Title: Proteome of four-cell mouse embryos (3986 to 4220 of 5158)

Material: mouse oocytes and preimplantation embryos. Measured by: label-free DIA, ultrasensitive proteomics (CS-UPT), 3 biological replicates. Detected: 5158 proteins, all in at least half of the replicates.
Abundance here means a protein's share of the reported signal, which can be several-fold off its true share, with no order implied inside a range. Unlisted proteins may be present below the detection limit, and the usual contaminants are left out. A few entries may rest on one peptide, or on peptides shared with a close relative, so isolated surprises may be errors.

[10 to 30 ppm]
Alpha- and gamma-adaptin-binding protein p34 (Aagab) [Q8R2R3]
1-acylglycerol-3-phosphate O-acyltransferase ABHD5 (Abhd5) [Q9DBL9]
Medium-chain specific acyl-CoA dehydrogenase, mitochondrial (Acadm) [P45952]
Peroxisomal acyl-coenzyme A oxidase 1 (Acox1) [Q9R0H0]
Actin-related protein 10 (Actr10) [Q9QZB7]
AarF domain-containing protein kinase 1 (Adck1) [Q9D0L4]
Arf-GAP domain and FG repeat-containing protein 2 (Agfg2) [Q80WC7]
A-kinase anchor protein 7 isoform gamma (Akap7) [Q7TN79]
Ankyrin repeat and MYND domain-containing protein 2 (Ankmy2) [Q3TPE9]
Serine/threonine-protein phosphatase 6 regulatory ankyrin repeat subunit A (Ankrd28) [Q505D1]
tRNA endonuclease ANKZF1 (Ankzf1) [Q80UU1]
Annexin A11 (Anxa11) [P97384]
Rho GTPase-activating protein 29 (Arhgap29) [Q8CGF1]
Sarcoplasmic/endoplasmic reticulum calcium ATPase regulator ARLN (Arln) [Q99M08]
Beta-arrestin-2 (Arrb2) [Q91YI4]
Activating signal cointegrator 1 complex subunit 2 (Ascc2) [Q91WR3]
Alpha-tubulin N-acetyltransferase 1 (Atat1) [Q8K341]
Autophagy-related protein 101 (Atg101) [Q9D8Z6]
Sodium/potassium-transporting ATPase subunit beta-1 (Atp1b1) [P14094]
Transcriptional regulator ATRX (Atrx) [Q61687]
Transcription regulator protein BACH1 (Bach1) [P97302]
BAG family molecular chaperone regulator 5 (Bag5) [Q8CI32]
BAR/IMD domain-containing adapter protein 2 (Baiap2) [Q8BKX1]
Barrier-to-autointegration factor (Banf1) [O54962]
Tyrosine-protein kinase BAZ1B (Baz1b) [Q9Z277]
Protein bicaudal D homolog 2 (Bicd2) [Q921C5]
Protein aurora borealis (Bora) [Q8BS90]
Breast cancer type 1 susceptibility protein homolog (Brca1) [P48754]
Splicing factor Cactin (Cactin) [Q9CS00]
Caprin-2 (Caprin2) [Q05A80]
Cyclin-A2 (Ccna2) [P51943]
G2/mitotic-specific cyclin-B1 (Ccnb1) [P24860]
CD82 antigen (Cd82) [P40237]
CDC42 small effector protein 2 (Cdc42se2) [Q8BGH7]
Cyclin-dependent kinase 9 (Cdk9) [Q99J95]
Cilia- and flagella-associated protein 36 (Cfap36) [Q8C6E0]
Charged multivesicular body protein 6 (Chmp6) [P0C0A3]
N-chimaerin (Chn1) [Q91V57]
Cytosolic iron-sulfur assembly component 3 (Ciao3) [Q7TMW6]
CDGSH iron-sulfur domain-containing protein 2 (Cisd2) [Q9CQB5]
Claudin-4 (Cldn4) [O35054]
Metal transporter CNNM4 (Cnnm4) [Q69ZF7]
Collagen alpha-2(IV) chain (Col4a2) [P08122]
COMM domain-containing protein 10 (Commd10) [Q8JZY2]
2-methoxy-6-polyprenyl-1,4-benzoquinol methylase, mitochondrial (Coq5) [Q9CXI0]
Cytochrome c oxidase copper chaperone (Cox17) [P56394]
Cytokine receptor-like factor 3 (Crlf3) [Q9Z2L7]
Homeobox protein cut-like 1 (Cux1) [P53564]
Spliceosome-associated protein CWC15 homolog (Cwc15) [Q9JHS9]
CWF19-like protein 1 (Cwf19l1) [Q8CI33]
D-2-hydroxyglutarate dehydrogenase, mitochondrial (D2hgdh) [Q8CIM3]
Death-associated protein kinase 3 (Dapk3) [O54784]
DDB1- and CUL4-associated factor 13 (Dcaf13) [Q6PAC3]
DDB1- and CUL4-associated factor 7 (Dcaf7) [P61963]
m7GpppN-mRNA hydrolase (Dcp2) [Q9CYC6]
ATP-dependent RNA helicase DDX51 (Ddx51) [Q6P9R1]
DENN domain-containing protein 4C (Dennd4c) [A6H8H2]
Diacylglycerol kinase epsilon (Dgke) [Q9R1C6]
DnaJ homolog subfamily B member 12 (Dnajb12) [Q9QYI4]
Dedicator of cytokinesis protein 7 (Dock7) [Q8R1A4]
2-(3-amino-3-carboxypropyl)histidine synthase subunit 2 (Dph2) [Q9CR25]
Kinetochore-associated protein DSN1 homolog (Dsn1) [Q9CYC5]
D-aminoacyl-tRNA deacylase 2 (Dtd2) [Q8BHA3]
Cytoplasmic dynein 1 light intermediate chain 2 (Dync1li2) [Q6PDL0]
Protein ECT2 (Ect2) [Q07139]
Eukaryotic translation initiation factor 4E transporter (Eif4enif1) [Q9EST3]
RNA polymerase II elongation factor ELL (Ell) [O08856]
DNA excision repair protein ERCC-6-like (Ercc6l) [Q8BHK9]
Exosome complex component RRP4 (Exosc2) [Q8VBV3]
Fatty acid 2-hydroxylase (Fa2h) [Q5MPP0]
Fatty acid-binding protein, heart (Fabp3) [P11404]
Protein FAM118B (Fam118b) [Q8C569]
FAST kinase domain-containing protein 5, mitochondrial (Fastkd5) [Q7TMV3]
F-box/SPRY domain-containing protein 1 (Fbxo45) [Q8K3B1]
Galactose-1-phosphate uridylyltransferase (Galt) [Q03249]
ADP-ribosylation factor-binding protein GGA1 (Gga1) [Q8R0H9]
GTPase IMAP family member 6 (Gimap6) [Q8K349]
Cytokine-like nuclear factor N-PAC (Glyr1) [Q922P9]
Guanine nucleotide-binding protein-like 3 (Gnl3) [Q8CI11]
N-acetylglucosamine-6-sulfatase (Gns) [Q8BFR4]
Golgi-associated PDZ and coiled-coil motif-containing protein (Gopc) [Q8BH60]
Integral membrane protein GPR180 (Gpr180) [Q8BPS4]
General transcription factor IIE subunit 1 (Gtf2e1) [Q9D0D5]
General transcription factor IIE subunit 2 (Gtf2e2) [Q9D902]
General transcription factor 3C polypeptide 5 (Gtf3c5) [Q8R2T8]
Glucoside xylosyltransferase 1 (Gxylt1) [Q3UHH8]
Hexosaminidase D (Hexd) [Q3U4H6]
Holliday junction recognition protein (Hjurp) [Q6PG16]
Heterogeneous nuclear ribonucleoprotein H2 (Hnrnph2) [P70333]
Homologous recombination OB-fold protein (Hrob) [Q32P12]
HCLS1-binding protein 3 (Hs1bp3) [Q3TC93]
Heparan sulfate 2-O-sulfotransferase 1 (Hs2st1) [Q8R3H7]
Interferon-related developmental regulator 1 (Ifrd1) [P19182]
U3 small nucleolar ribonucleoprotein protein IMP3 (Imp3) [Q921Y2]
Integrator complex subunit 3 (Ints3) [Q7TPD0]
Importin-11 (Ipo11) [Q8K2V6]
Inositol-trisphosphate 3-kinase C (Itpkc) [Q7TS72]
Jupiter microtubule associated homolog 1 (Jpt1) [P97825]
BTB/POZ domain-containing adapter for CUL3-mediated RhoA degradation protein 3 (Kctd10) [Q922M3]
Lysine-specific demethylase 3A (Kdm3a) [Q6PCM1]
Lysine-specific demethylase 5B (Kdm5b) [Q80Y84]
Uncharacterized protein KIAA0513 (Kiaa0513) [Q8R0A7]
Kinesin-like protein KIF18B (Kif18b) [Q6PFD6]
Kelch domain-containing protein 2 (Klhdc2) [Q4G5Y1]
Kelch-like protein 11 (Klhl11) [Q8CE33]
LINE-1 type transposase domain-containing protein 1 (L1td1) [Q587J6]
Endoribonuclease LACTB2 (Lactb2) [Q99KR3]
La-related protein 4B (Larp4b) [Q6A0A2]
LIM and SH3 domain protein 1 (Lasp1) [Q61792]
Galectin-3 (Lgals3) [P16110]
LIM domain kinase 1 (Limk1) [P53668]
Lipase maturation factor 1 (Lmf1) [Q3U3R4]
Leucyl-cystinyl aminopeptidase (Lnpep) [Q8C129]
Lysophospholipid acyltransferase LPCAT4 (Lpcat4) [Q6NVG1]
Lanosterol synthase (Lss) [Q8BLN5]
Luc7-like protein 3 (Luc7l3) [Q5SUF2]
Protein max (Max) [P28574]
Mediator of RNA polymerase II transcription subunit 4 (Med4) [Q9CQA5]
Mediator of RNA polymerase II transcription subunit 6 (Med6) [Q921D4]
eEF1A lysine and N-terminal methyltransferase (Mettl13) [Q91YR5]
tRNA N(3)-cytidine methyltransferase METTL6 (Mettl6) [Q8BVH9]
Mitochondrial genome maintenance exonuclease 1 (Mgme1) [Q9CXC3]
MIT domain-containing protein 1 (Mitd1) [Q8VDV8]
Mortality factor 4-like protein 2 (Morf4l2) [Q9R0Q4]
Mannose-P-dolichol utilization defect 1 protein (Mpdu1) [Q9R0Q9]
rRNA methyltransferase 3, mitochondrial (Mrm3) [Q5ND52]
Large ribosomal subunit protein bL28m (Mrpl28) [Q9D1B9]
Large ribosomal subunit protein mL40 (Mrpl40) [Q9Z2Q5]
Large ribosomal subunit protein mL51 (Mrpl51) [Q9CPY1]
Small ribosomal subunit protein mS40 (Mrps18b) [Q99N84]
Small ribosomal subunit protein mS33 (Mrps33) [Q9D2R8]
Metastasis-associated protein MTA1 (Mta1) [Q8K4B0]
Protein LYRIC (Mtdh) [Q80WJ7]
Phosphatidylinositol-3,5-bisphosphate 3-phosphatase MTMR3 (Mtmr3) [Q8K296]
Phosphatidylinositol-3,5-bisphosphate 3-phosphatase MTMR4 (Mtmr4) [Q91XS1]
NGFI-A-binding protein 2 (Nab2) [Q61127]
NADH dehydrogenase [ubiquinone] 1 alpha subcomplex subunit 11 (Ndufa11) [Q9D8B4]
Protein NEDD1 (Nedd1) [P33215]
Nuclear factor related to kappa-B-binding protein (Nfrkb) [Q6PIJ4]
NACHT, LRR and PYD domains-containing protein 4C (Nlrp4c) [Q3TKR3]
Nucleolar protein 10 (Nol10) [Q5RJG1]
Nucleolar protein 14 (Nop14) [Q8R3N1]
Nucleolar protein 9 (Nop9) [Q8BMC4]
Nitric oxide synthase-interacting protein (Nosip) [Q9D6T0]
Ribosyldihydronicotinamide dehydrogenase [quinone] (Nqo2) [Q9JI75]
Kinetochore protein Nuf2 (Nuf2) [Q99P69]
Origin recognition complex subunit 6 (Orc6) [Q9WUJ8]
Oligosaccharyltransferase complex subunit OSTC (Ostc) [Q78XF5]
Poly(ADP-ribose) glycohydrolase (Parg) [O88622]
Poly(A)-specific ribonuclease PARN (Parn) [Q8VDG3]
Sister chromatid cohesion protein PDS5 homolog A (Pds5a) [Q6A026]
Sister chromatid cohesion protein PDS5 homolog B (Pds5b) [Q4VA53]
PHD finger protein 23 (Phf23) [Q8BSN5]
Phosphatidylinositol 4,5-bisphosphate 3-kinase catalytic subunit beta isoform (Pik3cb) [Q8BTI9]
Phosphatidylinositol 4-phosphate 5-kinase type-1 gamma (Pip5k1c) [O70161]
Membrane-associated tyrosine- and threonine-specific cdc2-inhibitory kinase (Pkmyt1) [Q9ESG9]
Polyamine-modulated factor 1 (Pmf1) [Q9CPV5]
Paraneoplastic antigen-like protein 5 (Pnma5) [Q5DTT8]
Patatin-like phospholipase domain-containing protein 6 (Pnpla6) [Q3TRM4]
DNA polymerase delta subunit 3 (Pold3) [Q9EQ28]
DNA-directed RNA polymerase I subunit RPA1 (Polr1a) [O35134]
DNA-directed RNA polymerase I subunit RPA2 (Polr1b) [P70700]
DNA-directed RNA polymerase I subunit RPA49 (Polr1e) [Q8K202]
DNA-directed RNA polymerases I, II, and III subunit RPABC1 (Polr2e) [Q80UW8]
DNA-directed RNA polymerase III subunit RPC7 (Polr3g) [Q6NXY9]
RING-type E3 ubiquitin-protein ligase PPIL2 (Ppil2) [Q9D787]
Peptidyl-prolyl cis-trans isomerase-like 4 (Ppil4) [Q9CXG3]
Protein phosphatase inhibitor 2 (Ppp1r2) [Q9DCL8]
Serine/threonine-protein phosphatase 2A 56 kDa regulatory subunit epsilon isoform (Ppp2r5e) [Q61151]
Lysosomal thioesterase PPT2 (Ppt2) [O35448]
cAMP-dependent protein kinase type II-beta regulatory subunit (Prkar2b) [P31324]
Protein kinase C alpha type (Prkca) [P20444]
Pre-mRNA-processing factor 39 (Prpf39) [Q8K2Z2]
Protein PRRC2A (Prrc2a) [Q7TSC1]
Prostamide/prostaglandin F synthase (Prxl2b) [Q9DB60]
Proteasome assembly chaperone 4 (Psmg4) [P0C7N9]
Focal adhesion kinase 1 (Ptk2) [P34152]
Probable peptidyl-tRNA hydrolase (Ptrh1) [Q8BW00]
Rab-3A-interacting protein (Rab3ip) [Q68EF0]
DNA repair protein RAD51 homolog 4 (Rad51d) [O55230]
RNA-binding protein 12B-B (Rbm12b2) [Q66JV4]
Probable RNA-binding protein 19 (Rbm19) [Q8R3C6]
Rho-related GTP-binding protein RhoB (Rhob) [P62746]
RAD50-interacting protein 1 (Rint1) [Q8BZ36]
Ribosome production factor 2 homolog (Rpf2) [Q9JJ80]
Ribosomal RNA-processing protein 8 (Rrp8) [Q9DB85]
RUS family member 1 (Rusf1) [Q91W34]
Polycomb protein SCMH1 (Scmh1) [Q8K214]
45 kDa calcium-binding protein (Sdf4) [Q61112]
Epimerase family protein SDR39U1 (Sdr39u1) [Q5M8N4]
SEC14-like protein 2 (Sec14l2) [Q99J08]
Ethanolaminephosphotransferase 1 (Selenoi) [Q80TA1]
Vesicle transport protein SFT2B (Sft2d2) [Q8VD57]
Sphingosine-1-phosphate phosphatase 1 (Sgpp1) [Q9JI99]
E3 ubiquitin-protein ligase SIAH1B (Siah1b) [Q06985]
Thiamine transporter 2 (Slc19a3) [Q99PL8]
Solute carrier family 35 member F2 (Slc35f2) [Q7TML3]
Structural maintenance of chromosomes protein 3 (Smc3) [Q9CW03]
Nonsense-mediated mRNA decay factor SMG9 (Smg9) [Q9DB90]
Kunitz-type protease inhibitor 2 (Spint2) [Q9WU03]
28S rRNA (uridine-N(3))-methyltransferase (Spout1) [Q3UHX9]
Serine palmitoyltransferase 1 (Sptlc1) [O35704]
Serum response factor-binding protein 1 (Srfbp1) [Q9CZ91]
StAR-related lipid transfer protein 5 (Stard5) [Q9EPQ7]
Switch-associated protein 70 (Swap70) [Q6A028]
Protein TALPID3 (Talpid3) [E9PV87]
Threonine--tRNA ligase, mitochondrial (Tars2) [Q3UQ84]
Testis-expressed protein 19.2 (Tex19.2) [Q9D5S1]
Alpha-globin transcription factor CP2 (Tfcp2) [Q9ERA0]
Tuftelin-interacting protein 11 (Tfip11) [Q9ERA6]
Trans-Golgi network integral membrane protein 1 (Tgoln1/Tgoln2) [Q62313]
Trimethylguanosine synthase (Tgs1) [Q923W1]
Treslin (Ticrr) [Q8BQ33]
Mitochondrial import inner membrane translocase subunit Tim29 (Timm29) [Q8BGX2]
Tight junction protein 2 (Tjp2) [Q9Z0U1]
TOM1-like protein 1 (Tom1l1) [Q923U0]
DNA topoisomerase 3-alpha (Top3a) [O70157]
Transformer-2 protein homolog alpha (Tra2a) [Q6PFR5]
TNF receptor-associated factor 2 (Traf2) [P39429]
Tripartite motif-containing protein 75 (Trim75) [Q3UWZ0]
Tetraspanin-14 (Tspan14) [Q8QZY6]
Tetraspanin-9 (Tspan9) [Q8BJU2]
Ubiquilin-4 (Ubqln4) [Q99NB8]
Ubiquitin carboxyl-terminal hydrolase 33 (Usp33) [Q8R5K2]
U3 small nucleolar RNA-associated protein 14 homolog A (Utp14a) [Q640M1]
Vitamin K epoxide reductase complex subunit 1-like protein 1 (Vkorc1l1) [Q6TEK5]
WASH complex subunit 3 (Washc3) [Q9CR27]
pre-mRNA 3' end processing protein WDR33 (Wdr33) [Q8K4P0]
WD repeat domain phosphoinositide-interacting protein 3 (Wdr45b) [Q9CR39]
Protein YIPF5 (Yipf5) [Q9EQQ2]
YLP motif-containing protein 1 (Ylpm1) [Q9R0I7]
Palmitoyltransferase ZDHHC13 (Zdhhc13) [Q9CWU2]
Zinc finger FYVE domain-containing protein 21 (Zfyve21) [Q8VCM3]
E3 ubiquitin-protein ligase ZNF598 (Znf598) [Q80YR4]
Zinc finger SWIM domain-containing protein 1 (Zswim1) [Q9CWV7]